## Small molecules in mouse CD8 CAR-T cells recovered from leukemia-bearing mice (negative-ion LC-MS)

Mouse CD8 T cells were engineered to express a chimeric antigen receptor and expanded with IL-2. They were then injected into sublethally irradiated mice carrying E2a B-cell leukemia and later recovered from the bone marrow. These are wild-type cells, the comparison group for cells lacking MCJ (DnaJC15), a mitochondrial inner-membrane protein that restrains respiratory Complex I. Extracts were profiled by reversed-phase LC-MS in negative ion mode, which favours acids, sugar phosphates and nucleotides.

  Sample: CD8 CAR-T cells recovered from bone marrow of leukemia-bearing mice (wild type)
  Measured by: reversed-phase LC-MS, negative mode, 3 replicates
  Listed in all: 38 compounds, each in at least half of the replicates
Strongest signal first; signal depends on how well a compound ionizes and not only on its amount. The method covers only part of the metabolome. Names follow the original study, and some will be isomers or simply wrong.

  Palmitic acid
  Lactic acid
  Glyceraldehyde 3-phosphate or Dihydroxyacetone phosphate
  3-Phosphonooxypyruvic acid
  Stearic acid
  Glucose
  Phosphate
  Capric acid
  Glutathione
  Myristic acid
  Lauric acid
  FA 16:1
  FA 18:1
  Caprylic acid
  Succinic acid
  Caproic acid
  Pyruvic acid
  N-Glycolylneuraminic acid
  Linoleic acid
  Heptanoic acid
  NAD+
  Glutathione disulfide
  Dimethylglycine
  cAMP
  Citric acid
  Pyrophosphate
  N-Acetylneuraminic acid
  Malic acid
  Ribose
  UDP-glucose
  Fumaric acid
  FMN
  Fructose 1,6-bisphosphate
  2-Phosphoglyceric acid or 3-Phosphoglyceric acid
  Dihomo-gamma-linolenic acid
  2-Oxoglutaric acid
  ADP-ribose
  NADH

Lactate and the glycolytic triose phosphates are among the strongest signals, and NADH ranks far below NAD+. Long-chain saturated fatty acids such as palmitate and stearate also rank high, but they are common background from solvents and plasticware, so their intracellular level is uncertain. Cells recovered from bone marrow may carry some host cells.